**Pdlim5 (PDZ and LIM domain protein 5) in Mus musculus (entries 1 to 242 of 485)**

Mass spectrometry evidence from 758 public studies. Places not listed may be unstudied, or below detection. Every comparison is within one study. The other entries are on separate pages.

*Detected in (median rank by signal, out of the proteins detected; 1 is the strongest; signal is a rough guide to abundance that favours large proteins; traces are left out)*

soleus muscle — rank 64 of 3500 (8 studies, middle half 61 to 73)
muscle-tendon junction — rank 78 of 3400 (1 study)
skeletal muscle fibers — rank 59 of 1700 (2 studies, 12 to 110)
skeletal muscle — rank 88 of 3200 (17 studies, middle half 76 to 220)
gastrocnemius muscle — rank 76 of 2300 (8 studies, middle half 66 to 90)
quadriceps muscle — rank 93 of 3100 (3 studies, 78 to 160)
tibialis anterior muscle — rank 74 of 1900 (4 studies, 62 to 110)
kidney glomerulus — rank 170 of 8800 (1 study)
triceps brachii muscle — rank 98 of 2000 (1 study)
middle cerebral artery — rank 74 of 1100 (1 study)
glomeruli — rank 230 of 9700 (1 study)
right atrium — rank 180 of 5500 (2 studies, 72 to 280)
left ventricle — rank 170 of 4700 (6 studies, 140 to 320)
left atrium — rank 180 of 5300 (2 studies, 76 to 280)
cortical astrocytes — rank 160 of 3900 (2 studies, 120 to 200)
diaphragm — rank 200 of 6100 (1 study)
podocytes — rank 190 of 5500 (2 studies, 140 to 240)
plantaris muscle — rank 46 of 300 (1 study)
right ventricle — rank 190 of 4800 (4 studies, 100 to 320)
pericytes — rank 200 of 5000 (1 study)
spinal cord neural stem cells — rank 200 of 5400 (1 study)
tenocytes — rank 250 of 6200 (1 study)
cardiac endothelial cells — rank 160 of 2100 (1 study)
spinal cord stem cell cultures — rank 240 of 4900 (1 study)
calvarial osteoblasts — rank 240 of 4800 (1 study)
heart — rank 200 of 3300 (39 studies, middle half 160 to 270)
muscle — rank 210 of 3500 (3 studies, 130 to 240)
aortic root — rank 190 of 2400 (1 study)
tendon — rank 210 of 3000 (2 studies, 190 to 220)
heart infarct border zone — rank 210 of 2900 (1 study)
thoracic aorta — rank 260 of 4400 (2 studies, 220 to 300)
iKras PDAC cells — rank 310 of 5100 (1 study)
heart left ventricle — rank 220 of 2200 (7 studies, 170 to 470)
CLU177 cells — rank 300 of 4100 (1 study)
skin fibroblasts — rank 360 of 5400 (1 study)
TtT/GF cells — rank 240 of 2000 (1 study)
rectus femoris muscle — rank 290 of 2700 (1 study)
induced regulatory T cells — rank 360 of 3800 (1 study)
MPC3 cells — rank 320 of 2500 (1 study)
forebrain — rank 580 of 7600 (1 study)
lung fibroblasts — rank 590 of 7100 (1 study)
aorta — rank 380 of 2800 (6 studies, 220 to 560)
cardiomyocytes — rank 290 of 1600 (4 studies, 170 to 920)
large intestine — rank 620 of 7300 (1 study)
renal proximal tubule cells — rank 330 of 2000 (1 study)
embryonic fibroblasts — rank 520 of 5000 (25 studies, middle half 340 to 610)
NIH-3T3 cells — rank 510 of 4600 (8 studies, middle half 330 to 650)
C2C12 cells — rank 590 of 6100 (2 studies, 570 to 620)
MutuDC cells — rank 620 of 6400 (1 study)
alveolar type 2 cells — rank 470 of 3700 (1 study)
liver endothelial cells — rank 500 of 4100 (1 study)
small cell lung cancer cells — rank 590 of 5700 (1 study)
cortico-hippocampal neurons — rank 480 of 3800 (1 study)
lung tumor-derived cells — rank 340 of 1800 (1 study)
astrocytes — rank 670 of 6800 (2 studies, 380 to 950)
anterior presomitic mesoderm — rank 700 of 7500 (1 study)
abscess interface (Mus musculus with Staphylococcus aureus) — rank 380 of 2200 (1 study)
cultured microglia — rank 690 of 7000 (1 study)
Ba/F3 cells — rank 580 of 4900 (3 studies, 290 to 730)
paw skin — rank 690 of 6900 (2 studies, 490 to 890)
cardiac outflow tract — rank 660 of 6200 (1 study)
somites — rank 730 of 7500 (1 study)
kidney abscess (Mus musculus with Staphylococcus aureus) — rank 390 of 2100 (1 study)
brain endothelial cells — rank 530 of 3700 (6 studies, 380 to 720)
GT1-7 cells — rank 540 of 3700 (1 study)
cornea — rank 280 of 1000 (2 studies, 210 to 360)
stomach — rank 800 of 7700 (3 studies, 620 to 1100)
pancreatic cancer cells — rank 770 of 7100 (1 study)
small intestine — rank 720 of 6000 (2 studies, 380 to 1100)
bEnd.3 cells — rank 680 of 5300 (2 studies, 540 to 820)
mesangial cells — rank 550 of 3500 (1 study)
aortic arch — rank 420 of 1900 (2 studies, 280 to 560)
gonadal adipose tissue — rank 760 of 6400 (1 study)
Renca cells — rank 290 of 920 (1 study)
pancreatic cancer organoids — rank 700 of 5100 (1 study)
subcutaneous white adipose tissue — rank 770 of 6100 (3 studies, 750 to 1100)
glomerular endothelial cells — rank 630 of 4000 (1 study)
lung adenocarcinoma cells — rank 740 of 5500 (1 study)
kidney medullary cells — rank 680 of 4200 (1 study)
peritoneal macrophages — rank 860 of 6800 (1 study)
B16-F10 cells — rank 900 of 7400 (1 study)
colon (Mus musculus with Citrobacter rodentium) — rank 730 of 4700 (1 study)
hepatoma cells — rank 1000 of 8600 (1 study)
LLC cells — rank 800 of 5500 (1 study)
glomerulus — rank 710 of 4200 (5 studies, 320 to 1700)
lung — rank 780 of 5000 (21 studies, middle half 680 to 960)
mIMCD-3 cells — rank 790 of 5100 (2 studies, 770 to 810)
posterior presomitic mesoderm — rank 970 of 7400 (1 study)
LM3 cells — rank 860 of 5800 (1 study)
forepaw — rank 670 of 3500 (1 study)
intestine — rank 880 of 6000 (4 studies, 620 to 1200)
periodontal ligament — rank 250 of 500 (1 study)
kidney cortex — rank 480 of 1800 (1 study)
E0771 cells — rank 890 of 6000 (1 study)
forearm bone — rank 920 of 6400 (1 study)
superior mesenteric artery — rank 570 of 2400 (1 study)
circle of Willis — rank 740 of 4000 (1 study)
macrophages — rank 870 of 5500 (2 studies, 740 to 1000)
granulosa cells — rank 670 of 3200 (1 study)
tear fluid — rank 430 of 1300 (2 studies, 340 to 510)
mammary tumor cells — rank 630 of 2800 (2 studies, 420 to 830)
reprogrammed hepatocytes — rank 740 of 3800 (1 study)
blastocyst — rank 800 of 4400 (3 studies, 440 to 1900)
sublingual gland — rank 740 of 3900 (1 study)
RIL-175 cells — rank 520 of 1900 (1 study)
colon epithelial cells — rank 920 of 5800 (4 studies, 560 to 1800)
pelvis — rank 960 of 6100 (1 study)
CT26 cells — rank 570 of 2100 (1 study)
bone marrow-derived macrophages — rank 900 of 5100 (11 studies, middle half 860 to 1200)
B16 cells — rank 970 of 5600 (1 study)
intestinal organoids — rank 880 of 4600 (3 studies, 740 to 950)
ML-1 cells — rank 1100 of 7000 (1 study)
small mesenteric artery — rank 430 of 1100 (1 study)
Pfa1 cells — rank 840 of 4100 (1 study)
jejunum — rank 980 of 5400 (3 studies, 950 to 1100)
sciatic nerve — rank 980 of 5500 (6 studies, 740 to 1700)
subcutaneous adipose tissue — rank 1100 of 6200 (2 studies, 550 to 1600)
cornea (Mus musculus with Homo sapiens) — rank 390 of 830 (1 study)
back skin — rank 810 of 3600 (1 study)
lymph node fibroblastic reticular cells — rank 710 of 2800 (1 study)
colon epithelium (Mus musculus with Citrobacter rodentium) — rank 1100 of 6300 (1 study)
MC3T3 cells — rank 300 of 480 (1 study)
epididymal white adipose tissue — rank 950 of 4800 (5 studies, 860 to 1300)
primary hepatocytes — rank 970 of 4900 (2 studies, 940 to 1000)
visceral adipose tissue — rank 1100 of 6300 (2 studies, 610 to 1600)
bone marrow monocytes — rank 890 of 4100 (1 study)
cortical thymic epithelial cells — rank 750 of 2900 (1 study)
femur — rank 850 of 3700 (2 studies, 700 to 1000)
cecum — rank 920 of 4200 (1 study)
cancer-associated fibroblasts — rank 1000 of 5500 (1 study)
lung tumor — rank 1000 of 5000 (2 studies, 860 to 1200)
bone marrow — rank 1200 of 6200 (3 studies, 780 to 1400)
fibroblasts — rank 1200 of 6400 (2 studies, 520 to 1800)
Paneth cells — rank 1000 of 4600 (1 study)
spleen T cells — rank 860 of 3300 (1 study)
Paneth cells (Mus musculus with Salmonella enterica) — rank 1000 of 4600 (1 study)
heart endothelial cells — rank 430 of 820 (1 study)
spleen — rank 1200 of 6300 (12 studies, middle half 900 to 1400)
hippocampal neurons — rank 1300 of 7300 (2 studies, 680 to 1900)
KPK cells — rank 920 of 3700 (1 study)
C2C12 myoblasts — rank 630 of 1700 (1 study)
Hepa 1-6 cells — rank 1200 of 6100 (2 studies, 820 to 1600)
peritoneal exudate cells — rank 1100 of 4700 (1 study)
alveolar macrophages — rank 980 of 4000 (1 study)
pancreas — rank 1400 of 7400 (2 studies, 1300 to 1400)
adipose tissue — rank 1300 of 6500 (1 study)
lens fiber cells — rank 760 of 2300 (1 study)
AML12 cells — rank 1000 of 4100 (3 studies, 580 to 1300)
submandibular gland — rank 1000 of 3900 (1 study)
thymus — rank 1400 of 7800 (3 studies, 1400 to 2000)
naive CD8+ T cells — rank 1100 of 4700 (2 studies, 1000 to 1200)
cortical cultures — rank 1100 of 4200 (1 study)
immortalized bone marrow-derived macrophages — rank 1100 of 4400 (5 studies, 810 to 2200)
Hoxb8-derived macrophages — rank 1200 of 5100 (2 studies, 1100 to 1300)
liver sinusoidal endothelial cells — rank 1400 of 6500 (1 study)
colon — rank 990 of 3400 (11 studies, middle half 790 to 1100)
calvaria — rank 1200 of 4600 (1 study)
bone marrow inflammatory monocytes — rank 1400 of 6700 (1 study)
muscle satellite cells — rank 900 of 2700 (1 study)
cortical cultures (Mus musculus with Human alphaherpesvirus 1) — rank 1100 of 4100 (1 study)
back skin dermis — rank 760 of 1900 (1 study)
skeletal muscle endothelial cells — rank 500 of 810 (1 study)
pancreatic epithelial cells — rank 1300 of 5400 (1 study)
liver — rank 1200 of 4800 (89 studies, middle half 980 to 1500)
gonadal white adipocytes — rank 1500 of 7600 (1 study)
activated CD4+ T cells — rank 1200 of 4600 (2 studies, 1100 to 1300)
nucleus pulposus — rank 1200 of 4300 (1 study)
distal colon — rank 1400 of 6000 (1 study)
N9 microglia — rank 1400 of 6300 (1 study)
skin — rank 920 of 2600 (4 studies, 580 to 1300)
3T3-L1 adipocytes — rank 980 of 3000 (1 study)
gastric epithelial cells — rank 1200 of 4400 (1 study)
ileum — rank 1100 of 3800 (2 studies, 1000 to 1300)
kidney — rank 1300 of 5200 (23 studies, middle half 1200 to 1700)
head — rank 1400 of 5800 (1 study)
pulmonary artery smooth muscle cells — rank 890 of 2200 (1 study)
proximal colon — rank 1500 of 5900 (1 study)
activated B cells — rank 1700 of 7800 (2 studies, 1400 to 2000)
B cells — rank 1500 of 6000 (3 studies, 1400 to 1800)
lung endothelial cells — rank 580 of 900 (1 study)
NCU10K cells — rank 1200 of 3600 (1 study)
EpH4 cells — rank 830 of 1800 (1 study)
Neuro-2a cells — rank 1600 of 6900 (3 studies, 1400 to 2000)
MEF cells — rank 1400 of 5100 (1 study)
CGR8 cells — rank 1500 of 6000 (1 study)
RAW264.7 cells — rank 1400 of 5100 (4 studies, 670 to 2400)
hepatocellular carcinoma tumor — rank 660 of 1100 (1 study)
colon crypt stem cells — rank 790 of 1600 (1 study)
saliva — rank 1000 of 2700 (1 study)
mini-oocytes — rank 1600 of 6000 (1 study)
natural killer cells — rank 1400 of 4600 (2 studies, 860 to 1800)
colon tuft cells — rank 580 of 830 (1 study)
lens — rank 1100 of 3100 (2 studies, 820 to 1400)
osteoclasts — rank 1200 of 3400 (1 study)
naive CD4+ T cells — rank 1300 of 3800 (3 studies, 840 to 1600)
ear dermis — rank 920 of 2000 (1 study)
immortalized macrophages — rank 1200 of 3400 (2 studies, 730 to 1800)
cochlea — rank 760 of 1300 (1 study)
small intestine epithelium — rank 1400 of 4200 (2 studies, 1300 to 1500)
colon enterocytes — rank 820 of 1500 (1 study)
lung neutrophils — rank 1300 of 4000 (2 studies, 1100 to 1600)
NSC-34 cells — rank 1700 of 6300 (1 study)
synovial fluid — rank 950 of 2000 (1 study)
CD4+ T cells — rank 1800 of 7100 (6 studies, 1200 to 4700)
bone marrow-derived dendritic cells — rank 1200 of 2900 (2 studies, 840 to 1500)
prostate — rank 1200 of 3100 (2 studies, 1200 to 1300)
neural stem cells — rank 1300 of 3600 (4 studies, 240 to 4800)
mast cells — rank 1800 of 6600 (1 study)
urine — rank 980 of 2000 (1 study)
pancreatic ductal adenocarcinoma xenograft (Homo sapiens with Mus musculus) — rank 1200 of 2800 (1 study)
spinal cord macrophages — rank 2000 of 8400 (1 study)
neural retina — rank 1700 of 6200 (2 studies, 1700 to 1800)
pancreatic beta cells — rank 1200 of 2700 (2 studies, 530 to 1800)
cerebral microvessels — rank 1100 of 2300 (1 study)
colon absorptive progenitor cells — rank 900 of 1600 (1 study)
microglia — rank 1700 of 6000 (9 studies, middle half 1400 to 2200)
Pfa1 embryonic fibroblasts — rank 1200 of 2800 (1 study)
intestinal crypts — rank 1400 of 3800 (2 studies, 480 to 2300)
colonic mucus — rank 870 of 1500 (1 study)
brown adipose tissue — rank 1500 of 4300 (11 studies, middle half 940 to 1900)
spermatocytes — rank 1900 of 7000 (1 study)
dorsal root ganglion macrophages — rank 980 of 1900 (1 study)
preosteoclasts — rank 1700 of 5600 (1 study)
ovary — rank 1900 of 6900 (2 studies, 1700 to 2100)
colon secretory progenitor cells — rank 770 of 1100 (1 study)
muscle stem cells — rank 1800 of 5900 (2 studies, 1600 to 1900)
neuroblastoma tumor — rank 2100 of 8200 (2 studies, 1500 to 2700)
bone marrow-derived macrophages (Mus musculus with Mycobacterium avium) — rank 1100 of 2100 (1 study)
trachea — rank 830 of 1300 (1 study)
spleen B cells — rank 1800 of 5900 (2 studies, 1600 to 2000)
flexor digitorum brevis muscle — rank 960 of 1700 (1 study)
cecal submucosal edema — rank 1100 of 2100 (1 study)
neural progenitor cells — rank 1600 of 4600 (2 studies, 740 to 2500)
KP-1 cells — rank 1400 of 3600 (1 study)
BV-2 cells — rank 1900 of 6100 (4 studies, 1500 to 3200)
bone marrow neutrophils — rank 1500 of 4000 (3 studies, 880 to 1900)
retina — rank 1600 of 4500 (11 studies, middle half 1300 to 2000)
MH22a cells — rank 1900 of 6300 (1 study)
blood myeloid cells — rank 1900 of 6000 (1 study)
pluripotent stem cells — rank 2000 of 7000 (1 study)
peritoneal mast cells — rank 1700 of 4700 (1 study)
J774A.1 cells — rank 1900 of 5900 (1 study)